## Pseudomonas aeruginosa PA14_11130 – Putative short chain dehydrogenase

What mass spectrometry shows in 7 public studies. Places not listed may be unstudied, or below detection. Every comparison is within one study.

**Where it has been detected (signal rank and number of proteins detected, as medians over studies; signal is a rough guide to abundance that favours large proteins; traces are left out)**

cultured cells | rank 700 of 2600 (6 studies, 560 to 1400)
pellicle biofilm | rank 860 of 1800 (1 study)

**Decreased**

Pseudomonas aeruginosa UCBPP-PA14 cells in MOPS minimal medium | nutrient-replete growth vs 48 h nitrogen starvation | 2.7× (n=4)
Pseudomonas aeruginosa PA14 liquid cultures | 3 h vs 1 h of growth | 1.9× (n=4)